**Drosophila melanogaster dokb – RH45712p [Q9VU75]**

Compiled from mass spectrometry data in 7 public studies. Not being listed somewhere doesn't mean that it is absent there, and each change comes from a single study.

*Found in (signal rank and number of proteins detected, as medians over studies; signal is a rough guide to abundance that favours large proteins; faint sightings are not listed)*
  whole body	no. 870 of 4300 (2 studies, 840 to 900)
  prepupa	no. 1500 of 6900 (1 study)
  flight muscle	no. 970 of 2200 (1 study)
  head	no. 2000 of 5300 (3 studies, 1600 to 2100)

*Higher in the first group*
  salm knockdown vs wild type [indirect flight muscles of adult Drosophila melanogaster]: 5.8x (n=2)

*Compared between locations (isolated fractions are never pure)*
  jump muscle vs flight muscle [Drosophila melanogaster]: 8x higher (n=2)